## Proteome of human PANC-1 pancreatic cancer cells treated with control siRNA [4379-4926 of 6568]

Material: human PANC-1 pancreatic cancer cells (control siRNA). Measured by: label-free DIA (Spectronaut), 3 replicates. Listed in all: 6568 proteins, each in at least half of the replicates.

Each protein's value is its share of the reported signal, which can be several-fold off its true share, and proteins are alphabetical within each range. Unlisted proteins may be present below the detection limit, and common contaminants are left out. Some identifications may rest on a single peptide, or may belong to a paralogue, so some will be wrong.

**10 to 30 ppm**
AARS2 (Alanine--tRNA ligase, mitochondrial); ABCB8 (Mitochondrial potassium channel ATP-binding subunit); ABHD16A (Phosphatidylserine lipase ABHD16A); ABHD6 (Monoacylglycerol lipase ABHD6); ACAD8 (Isobutyryl-CoA dehydrogenase, mitochondrial); ACAP1 (Arf-GAP with coiled-coil, ANK repeat and PH domain-containing protein 1); ACOT8 (Acyl-coenzyme A thioesterase 8); ACOX3 (Peroxisomal acyl-coenzyme A oxidase 3); ACTR5 (Actin-related protein 5); ACTR6 (Actin-related protein 6); ACYP2 (Acylphosphatase-2); AFAP1 (Actin filament-associated protein 1); AFF1 (AF4/FMR2 family member 1); AFF4 (AF4/FMR2 family member 4); AGFG2 (Arf-GAP domain and FG repeat-containing protein 2); AGPAT4 (1-acyl-sn-glycerol-3-phosphate acyltransferase delta); AHCYL2 (Adenosylhomocysteinase 3); AHR (Aryl hydrocarbon receptor); ALAS1 (5-aminolevulinate synthase, non-specific, mitochondrial); ALG6 (Dolichyl pyrophosphate Man9GlcNAc2 alpha-1,3-glucosyltransferase); ALKBH4 (Alpha-ketoglutarate-dependent dioxygenase alkB homolog 4); AMMECR1 (Nuclear protein AMMECR1); ANAPC5 (Anaphase-promoting complex subunit 5); ANGPTL4 (Angiopoietin-related protein 4).
ANK1 (Ankyrin-1); AP1S3 (AP-1 complex subunit sigma-3); APOBEC3B (DNA dC->dU-editing enzyme APOBEC-3B); APTX (Aprataxin); ARB2A (Cotranscriptional regulator ARB2A); ARFRP1 (ADP-ribosylation factor-related protein 1); ARHGEF16 (Rho guanine nucleotide exchange factor 16); ARLN (Sarcoplasmic/endoplasmic reticulum calcium ATPase regulator ARLN); ASAP1 (Arf-GAP with SH3 domain, ANK repeat and PH domain-containing protein 1); ASDURF (ASNSD1 upstream open reading frame protein); ATE1 (Arginyl-tRNA--protein transferase 1); ATM (Serine-protein kinase ATM); ATP11B (Phospholipid-transporting ATPase IF); ATP6V1D (V-type proton ATPase subunit D); AURKB (Aurora kinase B); B4GALT1 (Beta-1,4-galactosyltransferase 1); B4GAT1 (Beta-1,4-glucuronyltransferase 1); BAG5 (BAG family molecular chaperone regulator 5); BAZ1A (Bromodomain adjacent to zinc finger domain protein 1A); BAZ2A (Bromodomain adjacent to zinc finger domain protein 2A); BCKDHB (2-oxoisovalerate dehydrogenase subunit beta, mitochondrial); BCL2L1 (Bcl-2-like protein 1); BEGAIN (Brain-enriched guanylate kinase-associated protein); BIN3 (Bridging integrator 3).
BIRC2 (Baculoviral IAP repeat-containing protein 2); BORCS5 (BLOC-1-related complex subunit 5); BPHL (Serine hydrolase BPHL); BRAP (BRCA1-associated protein); BRD8 (Bromodomain-containing protein 8); BRK1 (Protein BRICK1); BRMS1 (Breast cancer metastasis-suppressor 1); BUD13 (BUD13 homolog); C15orf40 (UPF0235 protein C15orf40); C18orf32 (UPF0729 protein C18orf32); C19orf25 (UPF0449 protein C19orf25); C1orf52 (UPF0690 protein C1orf52); C2orf69 (Mitochondrial protein C2orf69); C2orf76 (UPF0538 protein C2orf76); C9orf78 (Splicing factor C9orf78); CAMLG (Guided entry of tail-anchored proteins factor CAMLG); CAMSAP2 (Calmodulin-regulated spectrin-associated protein 2); CARS2 (Probable cysteine--tRNA ligase, mitochondrial); CBS (Cystathionine beta-synthase); CC2D1A (Coiled-coil and C2 domain-containing protein 1A); CCDC137 (Coiled-coil domain-containing protein 137); CCDC171 (Coiled-coil domain-containing protein 171); CCDC25 (Coiled-coil domain-containing protein 25); CCDC9 (Coiled-coil domain-containing protein 9).
CCNH (Cyclin-H); CCNT1 (Cyclin-T1); CCNYL1 (Cyclin-Y-like protein 1); CD40 (Tumor necrosis factor receptor superfamily member 5); CDAN1 (Codanin-1); CDH3 (Cadherin-3); CDK11A (Cyclin-dependent kinase 11A); CDS2 (Phosphatidate cytidylyltransferase 2); CEMIP2 (Cell surface hyaluronidase CEMIP2); CENPM (Centromere protein M); CENPS (Centromere protein S); CENPV (Centromere protein V); CEP131 (Centrosomal protein of 131 kDa); CEP78 (Centrosomal protein of 78 kDa); CEP85 (Centrosomal protein of 85 kDa); CERS5 (Ceramide synthase 5); CGGBP1 (CGG triplet repeat-binding protein 1); CHAMP1 (Chromosome alignment-maintaining phosphoprotein 1); CHCHD1 (Small ribosomal subunit protein mS37); CHEK1 (Serine/threonine-protein kinase Chk1); CHKA (Choline kinase alpha); CHM (Rab proteins geranylgeranyltransferase component A 1); CHMP7 (Charged multivesicular body protein 7); CKS2 (Cyclin-dependent kinases regulatory subunit 2).
CLMN (Calmin); CLVS2 (Clavesin-2); CNNM3 (Metal transporter CNNM3); CNOT10 (CCR4-NOT transcription complex subunit 10); CNTN3 (Contactin-3); COG1 (Conserved oligomeric Golgi complex subunit 1); COG3 (Conserved oligomeric Golgi complex subunit 3); COG6 (Conserved oligomeric Golgi complex subunit 6); COL11A1 (Collagen alpha-1(XI) chain); COL5A2 (Collagen alpha-2(V) chain); COMMD7 (COMM domain-containing protein 7); COX19 (Cytochrome c oxidase assembly protein COX19); CPEB4 (Cytoplasmic polyadenylation element-binding protein 4); CPTP (Ceramide-1-phosphate transfer protein); CRAT (Carnitine O-acetyltransferase); CRIM1 (Cysteine-rich motor neuron 1 protein); CSGALNACT2 (Chondroitin sulfate N-acetylgalactosaminyltransferase 2); CSRP2 (Cysteine and glycine-rich protein 2); CTSH (Pro-cathepsin H); CX3CL1 (Fractalkine); DAGLB (Diacylglycerol lipase-beta); DAPK1 (Death-associated protein kinase 1); DCP1A (mRNA-decapping enzyme 1A); DCTN6 (Dynactin subunit 6).
DDX28 (Probable ATP-dependent RNA helicase DDX28); DDX51 (ATP-dependent RNA helicase DDX51); DERA (Deoxyribose-phosphate aldolase); DERL2 (Derlin-2); DGKZ (Diacylglycerol kinase zeta); DGUOK (Deoxyguanosine kinase, mitochondrial); DHODH (Dihydroorotate dehydrogenase (quinone), mitochondrial); DHX34 (Probable ATP-dependent RNA helicase DHX34); DIP2A (Disco-interacting protein 2 homolog A); DIP2C (Disco-interacting protein 2 homolog C); DKK1 (Dickkopf-related protein 1); DLG5 (Disks large homolog 5); DNAH11 (Dynein axonemal heavy chain 11); DNAJC15 (DnaJ homolog subfamily C member 15); DNMT3A (DNA (cytosine-5)-methyltransferase 3A); DOCK6 (Dedicator of cytokinesis protein 6); DPH1 (2-(3-amino-3-carboxypropyl)histidine synthase subunit 1); DPH2 (2-(3-amino-3-carboxypropyl)histidine synthase subunit 2); DPH6 (Diphthine--ammonia ligase); DUSP11 (RNA/RNP complex-1-interacting phosphatase); DYNC2I2 (Cytoplasmic dynein 2 intermediate chain 2); EARS2 (Nondiscriminating glutamyl-tRNA synthetase EARS2, mitochondrial); EDIL3 (EGF-like repeat and discoidin I-like domain-containing protein 3); EEF1AKMT4 (EEF1A lysine methyltransferase 4).
EEIG1 (Early estrogen-induced gene 1 protein); EFCAB6 (EF-hand calcium-binding domain-containing protein 6); EIF2AK4 (eIF-2-alpha kinase GCN2); EIF2D (Eukaryotic translation initiation factor 2D); EIF4E2 (Eukaryotic translation initiation factor 4E type 2); EIF4ENIF1 (Eukaryotic translation initiation factor 4E transporter); ELP3 (Elongator complex protein 3); ELP4 (Elongator complex protein 4); EMB (Embigin); EMC9 (ER membrane protein complex subunit 9); EML1 (Echinoderm microtubule-associated protein-like 1); EML3 (Echinoderm microtubule-associated protein-like 3); ENDOG (Endonuclease G, mitochondrial); ENOSF1 (Mitochondrial enolase superfamily member 1); EPB41L5 (Band 4.1-like protein 5); EPDR1 (Mammalian ependymin-related protein 1); EPN2 (Epsin-2); ERG28 (Ergosterol biosynthetic protein 28 homolog); ERGIC2 (Endoplasmic reticulum-Golgi intermediate compartment protein 2); ERI1 (3'-5' exoribonuclease 1); EXOC6 (Exocyst complex component 6); EXOSC7 (Exosome complex component RRP42); FAIM (Fas apoptotic inhibitory molecule 1); FAM118B (Protein FAM118B).
FAM177A1 (Protein FAM177A1); FAM20B (Glycosaminoglycan xylosylkinase); FAM241A (Uncharacterized protein FAM241A); FAM241B (Protein FAM241B); FAM3A (Protein FAM3A); FAM83D (Protein FAM83D); FBLN1 (Fibulin-1); FBXL12 (F-box/LRR-repeat protein 12); FBXO11 (F-box only protein 11); FILIP1 (Filamin-A-interacting protein 1); FOXK2 (Forkhead box protein K2); GAA (Lysosomal alpha-glucosidase); GATB (Glutamyl-tRNA(Gln) amidotransferase subunit B, mitochondrial); GBP1 (Guanylate-binding protein 1); GCC2 (GRIP and coiled-coil domain-containing protein 2); GCSH (Glycine cleavage system H protein, mitochondrial); GDA (Guanine deaminase); GEMIN7 (Gem-associated protein 7); GLTP (Glycolipid transfer protein); GMDS (GDP-mannose 4,6 dehydratase); GMIP (GEM-interacting protein); GOLGA5 (Golgin subfamily A member 5); GOLM2 (Protein GOLM2); GOLPH3L (Golgi phosphoprotein 3-like).
GPAT4 (Glycerol-3-phosphate acyltransferase 4); GPD1L (Glycerol-3-phosphate dehydrogenase 1-like protein); GPN3 (GPN-loop GTPase 3); GRAMD1A (Protein Aster-A); GTF2H1 (General transcription factor IIH subunit 1); GTF2H3 (General transcription factor IIH subunit 3); GTF2H4 (General transcription factor IIH subunit 4); GTSE1 (G2 and S phase-expressed protein 1); GYS1 (Glycogen [starch] synthase, muscle); HACL1 (2-hydroxyacyl-CoA lyase 1); HDHD2 (Haloacid dehalogenase-like hydrolase domain-containing protein 2); HEATR3 (HEAT repeat-containing protein 3); HEMK2 (Methyltransferase HEMK2); HERC2 (E3 ubiquitin-protein ligase HERC2); HIKESHI (Protein Hikeshi); HINT3 (Adenosine 5'-monophosphoramidase HINT3); HMGN2 (Non-histone chromosomal protein HMG-17); HOMER3 (Homer protein homolog 3); HPS6 (BLOC-2 complex member HPS6); HTRA2 (Serine protease HTRA2, mitochondrial); IFITM2 (Interferon-induced transmembrane protein 2); INTS1 (Integrator complex subunit 1); INTS11 (Integrator complex subunit 11); INTS7 (Integrator complex subunit 7).
IPO8 (Importin-8); IQGAP3 (Ras GTPase-activating-like protein IQGAP3); IRAK1 (Interleukin-1 receptor-associated kinase 1); IRF2BP1 (Interferon regulatory factor 2-binding protein 1); ISCA2 (Iron-sulfur cluster assembly 2 homolog, mitochondrial); ITPR1 (Inositol 1,4,5-trisphosphate-gated calcium channel ITPR1); ITPR2 (Inositol 1,4,5-trisphosphate-gated calcium channel ITPR2); ITSN1 (Intersectin-1); JCAD (Junctional cadherin 5-associated protein); JMJD1C (Probable JmjC domain-containing histone demethylation protein 2C); KCNMA1 (Calcium-activated potassium channel subunit alpha-1); KCTD5 (BTB/POZ domain-containing protein KCTD5); KDELR2 (ER lumen protein-retaining receptor 2); KDSR (3-ketodihydrosphingosine reductase); KIF1C (Kinesin-like protein KIF1C); KIF20A (Kinesin-like protein KIF20A); LARS2 (Leucine--tRNA ligase, mitochondrial); LATS1 (Serine/threonine-protein kinase LATS1); LENG8 (Leukocyte receptor cluster member 8); LIFR (Leukemia inhibitory factor receptor); LIN9 (Protein lin-9 homolog); LRCH1 (Leucine-rich repeat and calponin homology domain-containing protein 1); LRRC20 (Leucine-rich repeat-containing protein 20); LZTFL1 (Leucine zipper transcription factor-like protein 1).
MAD2L2 (Mitotic spindle assembly checkpoint protein MAD2B); MAEA (E3 ubiquitin-protein transferase MAEA); MAP2K4 (Dual specificity mitogen-activated protein kinase kinase 4); MAP3K4 (Mitogen-activated protein kinase kinase kinase 4); MAP3K7 (Mitogen-activated protein kinase kinase kinase 7); MAP7D3 (MAP7 domain-containing protein 3); MAPK8 (Mitogen-activated protein kinase 8); MARK2 (Serine/threonine-protein kinase MARK2); MARS2 (Methionine--tRNA ligase, mitochondrial); MAX (Protein max); MAZ (Myc-associated zinc finger protein); MB21D2 (Nucleotidyltransferase MB21D2); MBD2 (Methyl-CpG-binding domain protein 2); MCAM (Cell surface glycoprotein MUC18); MECR (Enoyl-[acyl-carrier-protein] reductase, mitochondrial); MED1 (Mediator of RNA polymerase II transcription subunit 1); MED14 (Mediator of RNA polymerase II transcription subunit 14); MED15 (Mediator of RNA polymerase II transcription subunit 15); MED18 (Mediator of RNA polymerase II transcription subunit 18); MED24 (Mediator of RNA polymerase II transcription subunit 24); MED25 (Mediator of RNA polymerase II transcription subunit 25); MED4 (Mediator of RNA polymerase II transcription subunit 4); MEN1 (Menin); METTL9 (Protein-L-histidine N-pros-methyltransferase).
MFN1 (Mitofusin-1); MGMT (Methylated-DNA--protein-cysteine methyltransferase); MICOS10 (MICOS complex subunit MIC10); MID1 (E3 ubiquitin-protein ligase Midline-1); MIER3 (Mesoderm induction early response protein 3); MINDY3 (Ubiquitin carboxyl-terminal hydrolase MINDY-3); MKRN2 (E3 ubiquitin-protein ligase makorin-2); MLST8 (Target of rapamycin complex subunit LST8); MMAB (Corrinoid adenosyltransferase MMAB); MMADHC (Cobalamin trafficking protein CblD); MMGT1 (ER membrane protein complex subunit 5); MORC3 (MORC family CW-type zinc finger protein 3); MPC2 (Mitochondrial pyruvate carrier 2); MPDU1 (Mannose-P-dolichol utilization defect 1 protein); MPHOSPH8 (M-phase phosphoprotein 8); MPRIP (Myosin phosphatase Rho-interacting protein); MRM2 (rRNA methyltransferase 2, mitochondrial); MRPL14 (Large ribosomal subunit protein uL14m); MRPS14 (Small ribosomal subunit protein uS14m); MRTFA (Myocardin-related transcription factor A); MSI2 (RNA-binding protein Musashi homolog 2); MSRA (Mitochondrial peptide methionine sulfoxide reductase); MT1E (Metallothionein-1E); MTCL2 (Microtubule cross-linking factor 2).
MTERF4 (Transcription termination factor 4, mitochondrial); MTHFR (Methylenetetrahydrofolate reductase (NADPH)); MTM1 (Myotubularin); MTRES1 (Mitochondrial transcription rescue factor 1); MYO10 (Unconventional myosin-X); MYO9B (Unconventional myosin-IXb); NAA35 (N-alpha-acetyltransferase 35, NatC auxiliary subunit); NADK2 (NAD kinase 2, mitochondrial); NADSYN1 (Glutamine-dependent NAD(+) synthetase); NAPRT (Nicotinate phosphoribosyltransferase); NAT14 (Probable N-acetyltransferase 14); NCAPD3 (Condensin-2 complex subunit D3); NCAPG2 (Condensin-2 complex subunit G2); NCK2 (Cytoplasmic protein NCK2); NCOR2 (Nuclear receptor corepressor 2); NDUFA3 (NADH dehydrogenase [ubiquinone] 1 alpha subcomplex subunit 3); NDUFA6 (NADH dehydrogenase [ubiquinone] 1 alpha subcomplex subunit 6); NDUFA7 (NADH dehydrogenase [ubiquinone] 1 alpha subcomplex subunit 7); NDUFAB1 (Acyl carrier protein, mitochondrial); NDUFV3 (NADH dehydrogenase [ubiquinone] flavoprotein 3, mitochondrial); NEDD1 (Protein NEDD1); NEK3 (Serine/threonine-protein kinase Nek3); NEK9 (Serine/threonine-protein kinase Nek9); NELFCD (Negative elongation factor C/D).
NFIC (Nuclear factor 1 C-type); NFYB (Nuclear transcription factor Y subunit beta); NID1 (Nidogen-1); NIPA2 (Magnesium transporter NIPA2); NKAP (NF-kappa-B-activating protein); NOA1 (Nitric oxide-associated protein 1); NOCT (Nocturnin); NOL3 (Nucleolar protein 3); NOL8 (Nucleolar protein 8); NOTCH2 (Neurogenic locus notch homolog protein 2); NR2C2AP (Nuclear receptor 2C2-associated protein); NSL1 (Kinetochore-associated protein NSL1 homolog); NSUN4 (5-cytosine rRNA methyltransferase NSUN4); NUDT16 (U8 snoRNA-decapping enzyme); NUMB (Protein numb homolog); NVL (Nuclear valosin-containing protein-like); P3H4 (Endoplasmic reticulum protein SC65); PACS1 (Phosphofurin acidic cluster sorting protein 1); PACSIN3 (Protein kinase C and casein kinase substrate in neurons protein 3); PALS1 (Protein PALS1); PANK2 (Pantothenate kinase 2, mitochondrial); PARL (Presenilin-associated rhomboid-like protein, mitochondrial); PCBD2 (Pterin-4-alpha-carbinolamine dehydratase 2); PCIF1 (mRNA (2'-O-methyladenosine-N(6)-)-methyltransferase).
PCMTD1 (Protein-L-isoaspartate O-methyltransferase domain-containing protein 1); PCTP (Phosphatidylcholine transfer protein); PDCD4 (Programmed cell death protein 4); PDE3B (cGMP-inhibited 3',5'-cyclic phosphodiesterase 3B); PDE4DIP (Myomegalin); PDP1 ([Pyruvate dehydrogenase [acetyl-transferring]]-phosphatase 1, mitochondrial); PDPK1 (3-phosphoinositide-dependent protein kinase 1); PEDS1 (Plasmanylethanolamine desaturase 1); PGAP2 (Acyltransferase PGAP2); PGGT1B (Geranylgeranyl transferase type-1 subunit beta); PHC3 (Polyhomeotic-like protein 3); PHF14 (PHD finger protein 14); PHF23 (PHD finger protein 23); PHIP (PH-interacting protein); PHKB (Phosphorylase b kinase regulatory subunit beta); PHLDA2 (Pleckstrin homology-like domain family A member 2); PHLDB1 (Pleckstrin homology-like domain family B member 1); PHRF1 (PHD and RING finger domain-containing protein 1); PIK3C3 (Phosphatidylinositol 3-kinase catalytic subunit type 3); PIK3R3 (Phosphatidylinositol 3-kinase regulatory subunit gamma); PIKFYVE (1-phosphatidylinositol 3-phosphate 5-kinase); PKIG (cAMP-dependent protein kinase inhibitor gamma); PKN1 (Serine/threonine-protein kinase N1); PLCB4 (1-phosphatidylinositol 4,5-bisphosphate phosphodiesterase beta-4).
PLEKHF2 (Pleckstrin homology domain-containing family F member 2); PLGRKT (Plasminogen receptor (KT)); PLIN4 (Perilipin-4); PLXND1 (Plexin-D1); PNISR (Arginine/serine-rich protein PNISR); PNKP (Bifunctional polynucleotide phosphatase/kinase); PNPLA8 (Calcium-independent phospholipase A2-gamma); POGLUT2 (Protein O-glucosyltransferase 2); POLA2 (DNA polymerase alpha subunit B); POLR3B (DNA-directed RNA polymerase III subunit RPC2); POLR3K (DNA-directed RNA polymerase III subunit RPC10); POMGNT1 (Protein O-linked-mannose beta-1,2-N-acetylglucosaminyltransferase 1); POP7 (Ribonuclease P protein subunit p20); PPIL2 (RING-type E3 ubiquitin-protein ligase PPIL2); PPP1R9B (Neurabin-2); PREX1 (Phosphatidylinositol 3,4,5-trisphosphate-dependent Rac exchanger 1 protein); PRKACB (cAMP-dependent protein kinase catalytic subunit beta); PRKCD (Protein kinase C delta type); PRMT7 (Protein arginine N-methyltransferase 7); PRORP (Mitochondrial ribonuclease P catalytic subunit); PSEN1 (Presenilin-1); PTER (N-acetyltaurine hydrolase); PTPRA (Receptor-type tyrosine-protein phosphatase alpha); PTPRF (Receptor-type tyrosine-protein phosphatase F).
PTPRJ (Receptor-type tyrosine-protein phosphatase eta); PTTG1/PTTG2 (Securin); PUM2 (Pumilio homolog 2); PXK (PX domain-containing protein kinase-like protein); QSOX1 (Sulfhydryl oxidase 1); RAB11FIP5 (Rab11 family-interacting protein 5); RAB2B (Ras-related protein Rab-2B); RAB43 (Ras-related protein Rab-43); RAB5IF (GEL complex subunit OPTI); RAB8B (Ras-related protein Rab-8B); RABEP1 (Rab GTPase-binding effector protein 1); RABEP2 (Rab GTPase-binding effector protein 2); RABGAP1L (Rab GTPase-activating protein 1-like); RAC3 (Ras-related C3 botulinum toxin substrate 3); RANBP10 (Ran-binding protein 10); RASA2 (Ras GTPase-activating protein 2); RASAL2 (Ras GTPase-activating protein nGAP); RBBP6 (E3 ubiquitin-protein ligase RBBP6); RBPJ (Recombining binding protein suppressor of hairless); RCC1L (RCC1-like G exchanging factor-like protein); RDH14 (Retinol dehydrogenase 14); RERE (Arginine-glutamic acid dipeptide repeats protein); RFT1 (Man(5)GlcNAc(2)-PP-dolichol translocation protein RFT1); RHOF (Rho-related GTP-binding protein RhoF).
RILPL1 (RILP-like protein 1); RIPK2 (Receptor-interacting serine/threonine-protein kinase 2); RIPOR1 (Rho family-interacting cell polarization regulator 1); RLBP1 (Retinaldehyde-binding protein 1); RMI2 (RecQ-mediated genome instability protein 2); RMND5A (E3 ubiquitin-protein transferase RMND5A); RNF14 (E3 ubiquitin-protein ligase RNF14); RPL26L1 (Ribosomal protein uL24-like); RPP25 (Ribonuclease P protein subunit p25); RSPRY1 (RING finger and SPRY domain-containing protein 1); RTL8A (Retrotransposon Gag-like protein 8A); RTN4IP1 (NAD(P)H oxidoreductase RTN4IP1, mitochondrial); RUFY2 (RUN and FYVE domain-containing protein 2); RUSF1 (RUS family member 1); S100A16 (Protein S100-A16); SCAF11 (Protein SCAF11); SDE2 (Splicing regulator SDE2); SERINC1 (Serine incorporator 1); SEZ6L2 (Seizure 6-like protein 2); SFT2D3 (Vesicle transport protein SFT2C); SH3BP5L (SH3 domain-binding protein 5-like); SIGMAR1 (Sigma non-opioid intracellular receptor 1); SLC20A1 (Sodium-dependent phosphate transporter 1); SLC25A33 (Solute carrier family 25 member 33).
SLC30A6 (Zinc transporter 6); SLC35A2 (UDP-galactose translocator); SLC37A4 (Glucose-6-phosphate exchanger SLC37A4); SLC4A1AP (Kanadaptin); SLC5A3 (Sodium/myo-inositol cotransporter); SLC7A1 (High affinity cationic amino acid transporter 1); SLC7A6OS (Probable RNA polymerase II nuclear localization protein SLC7A6OS); SLU7 (Pre-mRNA-splicing factor SLU7); SMAD1 (Mothers against decapentaplegic homolog 1); SMAD5 (Mothers against decapentaplegic homolog 5); SMARCAD1 (SWI/SNF-related matrix-associated actin-dependent regulator of chromatin subfamily A containing DEAD/H box 1); SMARCD3 (SWI/SNF-related matrix-associated actin-dependent regulator of chromatin subfamily D member 3); SMC1B (Structural maintenance of chromosomes protein 1B); SMG8 (Nonsense-mediated mRNA decay factor SMG8); SMG9 (Nonsense-mediated mRNA decay factor SMG9); SMIM20 (Small integral membrane protein 20); SMPD4 (Sphingomyelin phosphodiesterase 4); SNIP1 (Smad nuclear-interacting protein 1); SP3 (Transcription factor Sp3); SPAST (Spastin); SPECC1L (Cytospin-A); SRR (Serine racemase); SRXN1 (Sulfiredoxin-1); STARD7 (StAR-related lipid transfer protein 7, mitochondrial).
STIM2 (Stromal interaction molecule 2); STN1 (CST complex subunit STN1); SUN2 (SUN domain-containing protein 2); SUPT7L (STAGA complex 65 subunit gamma); SURF6 (Surfeit locus protein 6); SUSD5 (Sushi domain-containing protein 5); SYMPK (Symplekin); SZRD1 (SUZ RNA-binding domain-containing); TAF12 (Transcription initiation factor TFIID subunit 12); TAF2 (Transcription initiation factor TFIID subunit 2); TAF6L (TAF6-like RNA polymerase II p300/CBP-associated factor-associated factor 65 kDa subunit 6L); TANGO2 (Transport and Golgi organization protein 2 homolog); TARS2 (Threonine--tRNA ligase, mitochondrial); TBC1D10A (TBC1 domain family member 10A); TBC1D13 (TBC1 domain family member 13); TBC1D2B (TBC1 domain family member 2B); TBPL1 (TATA box-binding protein-like 1); TDP2 (Tyrosyl-DNA phosphodiesterase 2); TEX10 (Testis-expressed protein 10); TFAP2A (Transcription factor AP-2-alpha); TGFBRAP1 (Transforming growth factor-beta receptor-associated protein 1); TGS1 (Trimethylguanosine synthase); THADA (tRNA (32-2'-O)-methyltransferase regulator THADA); THNSL1 (Threonine synthase-like 1).
TIMP1 (Metalloproteinase inhibitor 1); TM4SF1 (Transmembrane 4 L6 family member 1); TMED1 (Transmembrane emp24 domain-containing protein 1); TMEM120B (Transmembrane protein 120B); TMEM126B (Complex I assembly factor TMEM126B, mitochondrial); TMEM127 (Transmembrane protein 127); TMEM164 (Transmembrane protein 164); TMEM184C (Transmembrane protein 184C); TMEM200C (Transmembrane protein 200C); TMEM38B (Trimeric intracellular cation channel type B); TNFRSF10A (Tumor necrosis factor receptor superfamily member 10A); TNFRSF10B (Tumor necrosis factor receptor superfamily member 10B); TNIP1 (TNFAIP3-interacting protein 1); TOR1A (Torsin-1A); TOX4 (TOX high mobility group box family member 4); TPCN1 (Two pore channel protein 1); TPCN2 (Two pore channel protein 2); TRAM2 (Translocating chain-associated membrane protein 2); TRAPPC9 (Trafficking protein particle complex subunit 9); TRIAP1 (TP53-regulated inhibitor of apoptosis 1); TRIM26 (Tripartite motif-containing protein 26); TRIM56 (E3 ubiquitin-protein ligase TRIM56); TRPV2 (Transient receptor potential cation channel subfamily V member 2); TRRAP (Transformation/transcription domain-associated protein).
TTC9C (Tetratricopeptide repeat protein 9C); TTL (Tubulin--tyrosine ligase); TUBB4A (Tubulin beta-4A chain); TUBGCP3 (Gamma-tubulin complex component 3); TUT4 (Terminal uridylyltransferase 4); TUT7 (Terminal uridylyltransferase 7); TXNL4A (Thioredoxin-like protein 4A); TYW1 (S-adenosyl-L-methionine-dependent tRNA 4-demethylwyosine synthase TYW1); UBAC2 (Ubiquitin-associated domain-containing protein 2); UBE2F (NEDD8-conjugating enzyme UBE2F); UBL7 (Ubiquitin-like protein 7); UBR2 (E3 ubiquitin-protein ligase UBR2); UBR3 (E3 ubiquitin-protein ligase UBR3); UFSP2 (Ufm1-specific protease 2); UGCG (Ceramide glucosyltransferase); UNC119 (Protein unc-119 homolog A); UNG (Uracil-DNA glycosylase); UPF2 (Regulator of nonsense transcripts 2); UQCC3 (Ubiquinol-cytochrome-c reductase complex assembly factor 3); URB1 (Nucleolar pre-ribosomal-associated protein 1); USP19 (Ubiquitin carboxyl-terminal hydrolase 19); USP22 (Ubiquitin carboxyl-terminal hydrolase 22); UTP11 (Probable U3 small nucleolar RNA-associated protein 11); VIPAS39 (Spermatogenesis-defective protein 39 homolog).
VPS37C (Vacuolar protein sorting-associated protein 37C); VPS8 (Vacuolar protein sorting-associated protein 8 homolog); VSIR (V-type immunoglobulin domain-containing suppressor of T-cell activation); VWA1 (von Willebrand factor A domain-containing protein 1); WDR48 (WD repeat-containing protein 48); XRN1 (5'-3' exoribonuclease 1); YPEL5 (Protein yippee-like 5); ZBTB32 (Zinc finger and BTB domain-containing protein 32); ZC3H13 (Zinc finger CCCH domain-containing protein 13); ZCCHC17 (Zinc finger CCHC domain-containing protein 17); ZCCHC3 (Zinc finger CCHC domain-containing protein 3); ZDHHC7 (Palmitoyltransferase ZDHHC7); ZMYND8 (MYND-type zinc finger-containing chromatin reader ZMYND8); ZNF148 (Zinc finger protein 148); ZNF280C (Zinc finger protein 280C); ZNF330 (Zinc finger protein 330); ZNF732/ZNF595/ZNF519 (Zinc finger protein 732); ZNF830 (Zinc finger protein 830); ZNG1B (Zinc-regulated GTPase metalloprotein activator 1B); ZWINT (Outer kinetochore KNL1 complex subunit ZWINT).